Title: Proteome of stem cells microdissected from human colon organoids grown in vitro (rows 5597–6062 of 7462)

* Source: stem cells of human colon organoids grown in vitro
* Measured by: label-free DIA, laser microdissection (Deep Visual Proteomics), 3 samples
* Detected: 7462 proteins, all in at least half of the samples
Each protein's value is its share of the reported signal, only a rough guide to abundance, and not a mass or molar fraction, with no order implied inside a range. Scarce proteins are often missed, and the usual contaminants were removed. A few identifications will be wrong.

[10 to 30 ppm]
ABCG2 (Broad substrate specificity ATP-binding cassette transporter ABCG2); ACAD11 (Acyl-CoA dehydrogenase family member 11); ACAP1 (Arf-GAP with coiled-coil, ANK repeat and PH domain-containing protein 1); ACTR8 (Actin-related protein 8); ADCY5 (Adenylate cyclase type 5); AFAP1 (Actin filament-associated protein 1); AFF4 (AF4/FMR2 family member 4); AGTRAP (Type-1 angiotensin II receptor-associated protein); AKAP10 (A-kinase anchor protein 10, mitochondrial); ALG12 (Dol-P-Man:Man(7)GlcNAc(2)-PP-Dol alpha-1,6-mannosyltransferase); ALG8 (Dolichyl pyrophosphate Glc1Man9GlcNAc2 alpha-1,3-glucosyltransferase); ALOX5 (Polyunsaturated fatty acid 5-lipoxygenase); AMDHD2 (N-acetylglucosamine-6-phosphate deacetylase); ANAPC16 (Anaphase-promoting complex subunit 16); ANAPC2 (Anaphase-promoting complex subunit 2).
AP1S3 (AP-1 complex subunit sigma-3); APC (Adenomatous polyposis coli protein); ARB2A (Cotranscriptional regulator ARB2A); ARHGAP44 (Rho GTPase-activating protein 44); ARHGEF37 (Rho guanine nucleotide exchange factor 37); ARIH2 (E3 ubiquitin-protein ligase ARIH2); ARL2BP (ADP-ribosylation factor-like protein 2-binding protein); ARL6IP6 (ADP-ribosylation factor-like protein 6-interacting protein 6); ARSD (Arylsulfatase D); ATAD2B (ATPase family AAA domain-containing protein 2B); ATP9B (Probable phospholipid-transporting ATPase IIB); ATPAF2 (ATP synthase mitochondrial F1 complex assembly factor 2); AURKB (Aurora kinase B); B3GNT6 (Acetylgalactosaminyl-O-glycosyl-glycoprotein beta-1,3-N-acetylglucosaminyltransferase); B4GALT4 (Beta-1,4-galactosyltransferase 4).
B4GAT1 (Beta-1,4-glucuronyltransferase 1); BACE2 (Beta-secretase 2); BAG4 (BAG family molecular chaperone regulator 4); BCAM (Basal cell adhesion molecule); BCL2L15 (Bcl-2-like protein 15); BIRC2 (Baculoviral IAP repeat-containing protein 2); BORCS7 (BLOC-1-related complex subunit 7); BPIFA2 (BPI fold-containing family A member 2); BPIFB1 (BPI fold-containing family B member 1); BRD9 (Bromodomain-containing protein 9); C12orf57 (Protein C10); C1orf226 (Uncharacterized protein C1orf226); C2CD2 (C2 domain-containing protein 2); C4orf33 (UPF0462 protein C4orf33); C9orf40 (Uncharacterized protein C9orf40).
CABIN1 (Calcineurin-binding protein cabin-1); CALB2 (Calretinin); CAMKK2 (Calcium/calmodulin-dependent protein kinase kinase 2); CASKIN2 (Caskin-2); CASP1 (Caspase-1); CASP9 (Caspase-9); CBX4 (E3 SUMO-protein ligase CBX4); CCDC127 (Coiled-coil domain-containing protein 127); CCDC85C (Coiled-coil domain-containing protein 85C); CCDC91 (Coiled-coil domain-containing protein 91); CCNH (Cyclin-H); CCNL1 (Cyclin-L1); CD151 (CD151 antigen); CDCA8 (Borealin); CDK13 (Cyclin-dependent kinase 13).
CEP55 (Centrosomal protein of 55 kDa); CEP63 (Centrosomal protein of 63 kDa); CES1 (Liver carboxylesterase 1); CES3 (Carboxylesterase 3); CHD3 (Chromodomain-helicase-DNA-binding protein 3); CLDND1 (Claudin domain-containing protein 1); CNBP (CCHC-type zinc finger nucleic acid binding protein); CNOT8 (CCR4-NOT transcription complex subunit 8); CNPY4 (Protein canopy homolog 4); COBL (Protein cordon-bleu); COL12A1 (Collagen alpha-1(XII) chain); COL6A1 (Collagen alpha-1(VI) chain); COMMD8 (COMM domain-containing protein 8); COQ3 (Ubiquinone biosynthesis O-methyltransferase, mitochondrial); COX19 (Cytochrome c oxidase assembly protein COX19).
COX6A1 (Cytochrome c oxidase subunit 6A1, mitochondrial); COX7A1 (Cytochrome c oxidase subunit 7A1, mitochondrial); CPA4 (Carboxypeptidase A4); CRACD (Capping protein-inhibiting regulator of actin dynamics); CRBN (Protein cereblon); CREG1 (Protein CREG1); CRLF3 (Cytokine receptor-like factor 3); CRTC2 (CREB-regulated transcription coactivator 2); CSNK1G2 (Casein kinase I isoform gamma-2); CST1 (Cystatin-SN); CST5 (Cystatin-D); CST6 (Cystatin-M); CTDSPL2 (CTD small phosphatase-like protein 2); CTH (Cystathionine gamma-lyase); CTU2 (Cytoplasmic tRNA 2-thiolation protein 2).
CUL7 (Cullin-7); CUTC (Copper homeostasis protein cutC homolog); CXXC1 (CXXC-type zinc finger protein 1); CYP20A1 (Cytochrome P450 20A1); DCAF10 (DDB1- and CUL4-associated factor 10); DCP1B (mRNA-decapping enzyme 1B); DDX51 (ATP-dependent RNA helicase DDX51); DFFB (DNA fragmentation factor subunit beta); DGAT1 (Diacylglycerol O-acyltransferase 1); DHX32 (Putative pre-mRNA-splicing factor ATP-dependent RNA helicase DHX32); DIP2A (Disco-interacting protein 2 homolog A); DLGAP4 (Disks large-associated protein 4); DMAC1 (Distal membrane-arm assembly complex protein 1); DNAJB14 (DnaJ homolog subfamily B member 14); DNAJC30 (DnaJ homolog subfamily C member 30, mitochondrial).
DNAJC5 (DnaJ homolog subfamily C member 5); DSCC1 (Sister chromatid cohesion protein DCC1); DTX2 (Probable E3 ubiquitin-protein ligase DTX2); DUOX1 (Dual oxidase 1); DUS1L (tRNA-dihydrouridine(16/17) synthase [NAD(P)(+)]-like); DUSP11 (RNA/RNP complex-1-interacting phosphatase); DVL1/DVL1P1 (Segment polarity protein dishevelled homolog DVL-1); DVL3 (Segment polarity protein dishevelled homolog DVL-3); E2F4 (Transcription factor E2F4); EAPP (E2F-associated phosphoprotein); ECE1 (Endothelin-converting enzyme 1); ECHDC2 (Enoyl-CoA hydratase domain-containing protein 2, mitochondrial); EED (Polycomb protein EED); EFCAB14 (EF-hand calcium-binding domain-containing protein 14); EFNA1 (Ephrin-A1).
EGLN3 (Prolyl hydroxylase EGLN3); EIF2AK4 (eIF-2-alpha kinase GCN2); ELP5 (Elongator complex protein 5); ENO3 (Beta-enolase); ENPP4 (Bis(5'-adenosyl)-triphosphatase ENPP4); ERCC5 (DNA excision repair protein ERCC-5); ERCC6L (DNA excision repair protein ERCC-6-like); ERICH1 (Glutamate-rich protein 1); FAM117B (Protein FAM117B); FAM204A (Protein FAM204A); FAM221A (Protein FAM221A); FAM8A1 (Protein FAM8A1); FANCD2 (Fanconi anemia group D2 protein); FAR1 (Fatty acyl-CoA reductase 1); FAS (Tumor necrosis factor receptor superfamily member 6).
FBLN1 (Fibulin-1); FBLN5 (Fibulin-5); FBXO3 (F-box only protein 3); FBXO38 (F-box only protein 38); FGD2 (FYVE, RhoGEF and PH domain-containing protein 2); FGD3 (FYVE, RhoGEF and PH domain-containing protein 3); FGFR1OP2 (FGFR1 oncogene partner 2); FHIP1A (FHF complex subunit HOOK-interacting protein 1A); FHIP1B (FHF complex subunit HOOK-interacting protein 1B); FMN1 (Formin-1); FOSL2 (Fos-related antigen 2); FOXP1 (Forkhead box protein P1); FRMD5 (FERM domain-containing protein 5); FSAF1 (40S small subunit processome assembly factor 1); GALNS (N-acetylgalactosamine-6-sulfatase).
GBA1 (Lysosomal acid glucosylceramidase); GBA2 (Non-lysosomal glucosylceramidase); GCNT3 (Beta-1,3-galactosyl-O-glycosyl-glycoprotein beta-1,6-N-acetylglucosaminyltransferase 3); GET1 (Guided entry of tail-anchored proteins factor 1); GFER (FAD-linked sulfhydryl oxidase ALR); GGACT (Gamma-glutamylaminecyclotransferase); GGPS1 (Geranylgeranyl pyrophosphate synthase); GK (Glycerol kinase); GLYCTK (Glycerate kinase); GNPTG (N-acetylglucosamine-1-phosphotransferase subunit gamma); GORAB (RAB6-interacting golgin); GORASP1 (Golgi reassembly-stacking protein 1); GPAT4 (Glycerol-3-phosphate acyltransferase 4); GPC1 (Glypican-1); GPRC5C (G-protein coupled receptor family C group 5 member C).
GRPEL2 (GrpE protein homolog 2, mitochondrial); GTF2H3 (General transcription factor IIH subunit 3); GYG1 (Glycogenin-1); H6PD (GDH/6PGL endoplasmic bifunctional protein); HAAO (3-hydroxyanthranilate 3,4-dioxygenase); HAUS4 (HAUS augmin-like complex subunit 4); HDDC2 (5'-deoxynucleotidase HDDC2); HECA (Headcase protein homolog); HECTD4 (Probable E3 ubiquitin-protein ligase HECTD4); HELZ2 (3'-5' exoribonuclease HELZ2); HMCES (Abasic site processing protein HMCES); HMGA2 (High mobility group protein HMGI-C); HMOX1 (Heme oxygenase 1); HOOK3 (Protein Hook homolog 3); HSDL1 (Inactive hydroxysteroid dehydrogenase-like protein 1).
HSF1 (Heat shock factor protein 1); HSPBAP1 (HSPB1-associated protein 1); ICOSLG (ICOS ligand); IDUA (Alpha-L-iduronidase); IFT25 (Intraflagellar transport protein 25 homolog); IFT88 (Intraflagellar transport protein 88 homolog); IKBIP (Inhibitor of nuclear factor kappa-B kinase-interacting protein); IL10RB (Interleukin-10 receptor subunit beta); IL18 (Interleukin-18); IMPACT (Protein IMPACT); INCENP (Inner centromere protein); ING3 (Inhibitor of growth protein 3); IRS1 (Insulin receptor substrate 1); ISG20 (Interferon-stimulated gene 20 kDa protein); ITGB2 (Integrin beta-2).
KCTD10 (BTB/POZ domain-containing adapter for CUL3-mediated RhoA degradation protein 3); KCTD12 (BTB/POZ domain-containing protein KCTD12); KCTD3 (BTB/POZ domain-containing protein KCTD3); KIF13A (Kinesin-like protein KIF13A); KIF20B (Kinesin-like protein KIF20B); KIRREL1 (Kin of IRRE-like protein 1); KRTCAP2 (Dolichyl-diphosphooligosaccharide--protein glycosyltransferase subunit KCP2); L1CAM (Neural cell adhesion molecule L1); LAGE3 (EKC/KEOPS complex subunit LAGE3); LAMA2 (Laminin subunit alpha-2); LCN2 (Neutrophil gelatinase-associated lipocalin); LCOR (Ligand-dependent corepressor); LDHD (Probable D-lactate dehydrogenase, mitochondrial); LENG1 (Leukocyte receptor cluster member 1); LIPE (Hormone-sensitive lipase).
LRIF1 (Ligand-dependent nuclear receptor-interacting factor 1); LRP10 (Low-density lipoprotein receptor-related protein 10); LY75 (Lymphocyte antigen 75); MAD2L1BP (MAD2L1-binding protein); MAN2B1 (Lysosomal alpha-mannosidase); MANBA (Beta-mannosidase); MAP2K7 (Dual specificity mitogen-activated protein kinase kinase 7); MAP3K7 (Mitogen-activated protein kinase kinase kinase 7); MAP4K4 (Mitogen-activated protein kinase kinase kinase kinase 4); MARVELD3 (MARVEL domain-containing protein 3); MB (Myoglobin); MBD1 (Methyl-CpG-binding domain protein 1); MCFD2 (Multiple coagulation factor deficiency protein 2); MED13 (Mediator of RNA polymerase II transcription subunit 13); MED22 (Mediator of RNA polymerase II transcription subunit 22).
MED30 (Mediator of RNA polymerase II transcription subunit 30); MFGE8 (Lactadherin); MFN1 (Mitofusin-1); MFSD6 (Major facilitator superfamily domain-containing protein 6); MGST1 (Microsomal glutathione S-transferase 1); MICU2 (Calcium uptake protein 2, mitochondrial); MIEF1 (Mitochondrial dynamics protein MIEF1); MNX1 (Motor neuron and pancreas homeobox protein 1); MRFAP1 (MORF4 family-associated protein 1); MRPL30 (Large ribosomal subunit protein uL30m); MSANTD2 (Myb/SANT-like DNA-binding domain-containing protein 2); MT-CO3 (Cytochrome c oxidase subunit 3); MTFR1L (Mitochondrial fission regulator 1-like); MTHFR (Methylenetetrahydrofolate reductase (NADPH)); MTIF3 (Translation initiation factor IF-3, mitochondrial).
MTMR2 (Phosphatidylinositol-3,5-bisphosphate 3-phosphatase MTMR2); MTUS1 (Microtubule-associated tumor suppressor 1); MYCBP2 (E3 ubiquitin-protein ligase MYCBP2); MYSM1 (Deubiquitinase MYSM1); N4BP1 (NEDD4-binding protein 1); NAA38 (N-alpha-acetyltransferase 38, NatC auxiliary subunit); NAALADL2 (Inactive N-acetylated-alpha-linked acidic dipeptidase-like protein 2); NAF1 (H/ACA ribonucleoprotein complex non-core subunit NAF1); NAT14 (Probable N-acetyltransferase 14); NAV1 (Neuron navigator 1); NBEAL1 (Neurobeachin-like protein 1); NCAM1 (Neural cell adhesion molecule 1); NCAPG2 (Condensin-2 complex subunit G2); NCOA2 (Nuclear receptor coactivator 2); NCOA3 (Nuclear receptor coactivator 3).
NDUFAB1 (Acyl carrier protein, mitochondrial); NEDD4 (E3 ubiquitin-protein ligase NEDD4); NEK3 (Serine/threonine-protein kinase Nek3); NFX1 (Transcriptional repressor NF-X1); NGEF (Ephexin-1); NMNAT3 (Nicotinamide/nicotinic acid mononucleotide adenylyltransferase 3); NOM1 (Nucleolar MIF4G domain-containing protein 1); NOMO2 (BOS complex subunit NOMO2); NRCAM (Neuronal cell adhesion molecule); NRP2 (Neuropilin-2); NUDT2 (Bis(5'-nucleosyl)-tetraphosphatase [asymmetrical]); NUP42 (Nucleoporin NUP42); NXPE4 (NXPE family member 4); OBSL1 (Obscurin-like protein 1); OGFOD1 (Prolyl 3-hydroxylase OGFOD1).
OSBPL5 (Oxysterol-binding protein-related protein 5); OTUD4 (OTU domain-containing protein 4); OTUD7B (OTU domain-containing protein 7B); OVCA2 (Esterase OVCA2); OXNAD1 (Oxidoreductase NAD-binding domain-containing protein 1); P3H1 (Prolyl 3-hydroxylase 1); P4HTM (Transmembrane prolyl 4-hydroxylase); PAN3 (PAN2-PAN3 deadenylation complex subunit PAN3); PANK3 (Pantothenate kinase 3); PARL (Presenilin-associated rhomboid-like protein, mitochondrial); PARP10 (Protein mono-ADP-ribosyltransferase PARP10); PARP12 (Protein mono-ADP-ribosyltransferase PARP12); PARVB (Beta-parvin); PDCL (Phosducin-like protein); PDE6D (Retinal rod rhodopsin-sensitive cGMP 3',5'-cyclic phosphodiesterase subunit delta).
PDK2 ([Pyruvate dehydrogenase (acetyl-transferring)] kinase isozyme 2, mitochondrial); PEX11G (Peroxisomal membrane protein 11C); PIGG (GPI ethanolamine phosphate transferase 2, catalytic subunit); PIGU (GPI-anchor transamidase component PIGU); PIK3R2 (Phosphatidylinositol 3-kinase regulatory subunit beta); PITPNM1 (Membrane-associated phosphatidylinositol transfer protein 1); PJA2 (E3 ubiquitin-protein ligase Praja-2); PKN1 (Serine/threonine-protein kinase N1); PLEK (Pleckstrin); PLEKHB1 (Pleckstrin homology domain-containing family B member 1); PLEKHF1 (Pleckstrin homology domain-containing family F member 1); PLS3 (Plastin-3); PMS1 (PMS1 protein homolog 1); POLG2 (DNA polymerase subunit gamma-2); POLR3K (DNA-directed RNA polymerase III subunit RPC10).
PPIC (Peptidyl-prolyl cis-trans isomerase C); PPM1F (Protein phosphatase 1F); PPM1H (Protein phosphatase 1H); PPP1R12C (Protein phosphatase 1 regulatory subunit 12C); PPP1R18 (Phostensin); PPP6R1 (Serine/threonine-protein phosphatase 6 regulatory subunit 1); PPT1 (Palmitoyl-protein thioesterase 1); PRAP1 (Proline-rich acidic protein 1); PRKAR2B (cAMP-dependent protein kinase type II-beta regulatory subunit); PRKCA (Protein kinase C alpha type); PRKD2 (Serine/threonine-protein kinase D2); PRMT6 (Protein arginine N-methyltransferase 6); PSMB9 (Proteasome subunit beta type-9); PTCD1 (Pentatricopeptide repeat-containing protein 1, mitochondrial); PTK6 (Protein-tyrosine kinase 6).
PTPRE (Receptor-type tyrosine-protein phosphatase epsilon); PTPRG (Receptor-type tyrosine-protein phosphatase gamma); PTRH1 (Peptidyl-tRNA hydrolase); PUM2 (Pumilio homolog 2); PYGO2 (Pygopus homolog 2); RAB24 (Ras-related protein Rab-24); RAB32 (Ras-related protein Rab-32); RAB39A (Ras-related protein Rab-39A); RAB3IP (Rab-3A-interacting protein); RABGAP1L (Rab GTPase-activating protein 1-like); RAI14 (Ankycorbin); RANBP9 (Ran-binding protein 9); RARRES1 (Retinoic acid receptor responder protein 1); RASA2 (Ras GTPase-activating protein 2); RBMXL1 (RNA binding motif protein, X-linked-like-1).
RBPJ (Recombining binding protein suppressor of hairless); RDX (Radixin); RGPD1/RGPD2 (RANBP2-like and GRIP domain-containing protein 1); RHOB (Rho-related GTP-binding protein RhoB); RICTOR (Rapamycin-insensitive companion of mTOR); RIGI (Antiviral innate immune response receptor RIG-I); RILP (Rab-interacting lysosomal protein); RIN2 (Ras and Rab interactor 2); RIOK3 (Serine/threonine-protein kinase RIO3); RLIG1 (RNA ligase 1); RNF123 (E3 ubiquitin-protein ligase RNF123); RNF149 (E3 ubiquitin-protein ligase RNF149); RNGTT (mRNA-capping enzyme); ROR1 (Inactive tyrosine-protein kinase transmembrane receptor ROR1); RRN3 (RNA polymerase I-specific transcription initiation factor RRN3).
RUNDC1 (RUN domain-containing protein 1); RWDD1 (RWD domain-containing protein 1); RYBP (RING1 and YY1-binding protein); SCRN3 (Secernin-3); SCYL3 (Protein-associating with the carboxyl-terminal domain of ezrin); SDC4 (Syndecan-4); SDHC (Succinate dehydrogenase cytochrome b560 subunit, mitochondrial); SELENOT (Thioredoxin reductase-like selenoprotein T); SERPINB13 (Serpin B13); SERPINB2 (Plasminogen activator inhibitor 2); SETD1A (Histone-lysine N-methyltransferase SETD1A); SETDB1 (Histone-lysine N-methyltransferase SETDB1); SETMAR (Histone-lysine N-methyltransferase SETMAR); SGSH (N-sulphoglucosamine sulphohydrolase); SIGLEC1 (Sialoadhesin).
SIPA1L1 (Signal-induced proliferation-associated 1-like protein 1); SIRT2 (NAD-dependent protein deacetylase sirtuin-2); SIRT3 (NAD-dependent protein deacetylase sirtuin-3, mitochondrial); SIRT6 (NAD-dependent protein deacylase sirtuin-6); SLBP (Histone RNA hairpin-binding protein); SLC1A1 (Excitatory amino acid transporter 3); SLC25A46 (Mitochondrial outer membrane protein SLC25A46); SLC37A4 (Glucose-6-phosphate exchanger SLC37A4); SLC4A1 (Band 3 anion transport protein); SLC50A1 (Sugar transporter SWEET1); SLC6A6 (Sodium- and chloride-dependent taurine transporter); SLC9A1 (Sodium/hydrogen exchanger 1); SMAD3 (Mothers against decapentaplegic homolog 3); SMARCAL1 (SWI/SNF-related matrix-associated actin-dependent regulator of chromatin subfamily A-like protein 1); SMC5 (Structural maintenance of chromosomes protein 5).
SMC6 (Structural maintenance of chromosomes protein 6); SMG8 (Nonsense-mediated mRNA decay factor SMG8); SMG9 (Nonsense-mediated mRNA decay factor SMG9); SMOC1 (SPARC-related modular calcium-binding protein 1); SNRNP48 (U11/U12 small nuclear ribonucleoprotein 48 kDa protein); SNX18 (Sorting nexin-18); SNX30 (Sorting nexin-30); SNX33 (Sorting nexin-33); SNX7 (Sorting nexin-7); SPAG1 (Sperm-associated antigen 1); SPATS2 (Spermatogenesis-associated serine-rich protein 2); SPECC1L (Cytospin-A); SPG11 (Spatacsin); SPTB (Spectrin beta chain, erythrocytic); SRGAP1 (SLIT-ROBO Rho GTPase-activating protein 1).
ST3GAL4 (CMP-N-acetylneuraminate-beta-galactosamide-alpha-2,3-sialyltransferase 4); STAMBPL1 (AMSH-like protease); STARD4 (StAR-related lipid transfer protein 4); STAT2 (Signal transducer and activator of transcription 2); STK11IP (Serine/threonine-protein kinase 11-interacting protein); STK3 (Serine/threonine-protein kinase 3); SULT1B1 (Sulfotransferase 1B1); SUMF1 (Formylglycine-generating enzyme); SYBU (Syntabulin); SYTL2 (Synaptotagmin-like protein 2); SYTL4 (Synaptotagmin-like protein 4); TAB2 (TGF-beta-activated kinase 1 and MAP3K7-binding protein 2); TACC3 (Transforming acidic coiled-coil-containing protein 3); TAGLN3 (Transgelin-3); TANC2 (Protein TANC2).
TAOK1 (Serine/threonine-protein kinase TAO1); TAPT1 (Transmembrane anterior posterior transformation protein 1 homolog); TAX1BP1 (Tax1-binding protein 1); TBC1D2 (TBC1 domain family member 2A); TBC1D24 (TBC1 domain family member 24); TCF7L2 (Transcription factor 7-like 2); TENT2 (Poly(A) RNA polymerase GLD2); TESK2 (Dual specificity testis-specific protein kinase 2); THTPA (Thiamine-triphosphatase); TIMP1 (Metalloproteinase inhibitor 1); TM9SF1 (Transmembrane 9 superfamily member 1); TMEM102 (Transmembrane protein 102); TMEM135 (Transmembrane protein 135); TMEM168 (Transmembrane protein 168); TMEM177 (Transmembrane protein 177).
TMEM181 (Transmembrane protein 181); TMEM68 (DGAT1/2-independent enzyme synthesizing storage lipids); TNFRSF11A (Tumor necrosis factor receptor superfamily member 11A); TNRC6B (Trinucleotide repeat-containing gene 6B protein); TONSL (Tonsoku-like protein); TOP3B (DNA topoisomerase 3-beta-1); TPPP (Tubulin polymerization-promoting protein); TRABD2A (Metalloprotease TIKI1); TRAPPC10 (Trafficking protein particle complex subunit 10); TRAPPC11 (Trafficking protein particle complex subunit 11); TRAPPC2/TRAPPC2B (Trafficking protein particle complex subunit 2); TRIM26 (Tripartite motif-containing protein 26); TRIM27 (Zinc finger protein RFP); TRIM5 (Tripartite motif-containing protein 5); TTC5 (Tetratricopeptide repeat protein 5).
TTMP (TPA-induced transmembrane protein); TUSC2 (Tumor suppressor candidate 2); TYW1 (S-adenosyl-L-methionine-dependent tRNA 4-demethylwyosine synthase TYW1); UBN1 (Ubinuclein-1); UGT1A8 (UDP-glucuronosyltransferase 1A8); UGT2A2 (UDP-glucuronosyltransferase 2A2); UIMC1 (BRCA1-A complex subunit RAP80); UQCC1 (Ubiquinol-cytochrome c reductase complex assembly factor 1); UQCC4 (Ubiquinol-cytochrome c reductase complex assembly factor 4); USP36 (Ubiquitin carboxyl-terminal hydrolase 36); USP4 (Ubiquitin carboxyl-terminal hydrolase 4); USP54 (Ubiquitin carboxyl-terminal hydrolase 54); UXS1 (UDP-glucuronic acid decarboxylase 1); WDR4 (tRNA (guanine-N(7)-)-methyltransferase non-catalytic subunit WDR4); WDR54 (WD repeat-containing protein 54).
WDR59 (GATOR2 complex protein WDR59); WRAP53 (Telomerase Cajal body protein 1); XDH (Xanthine dehydrogenase/oxidase); XYLB (Xylulose kinase); YEATS4 (YEATS domain-containing protein 4); ZBTB7A (Zinc finger and BTB domain-containing protein 7A); ZC3H8 (Zinc finger CCCH domain-containing protein 8); ZDHHC5 (Palmitoyltransferase ZDHHC5); ZFAND5 (AN1-type zinc finger protein 5); ZFC3H1 (Zinc finger C3H1 domain-containing protein); ZG16B (Pancreatic adenocarcinoma up-regulated factor); ZNF24 (Zinc finger protein 24); ZNF280C (Zinc finger protein 280C); ZNF280D (Zinc finger protein 280D); ZNF579 (Zinc finger protein 579).
ZNF629 (Zinc finger protein 629).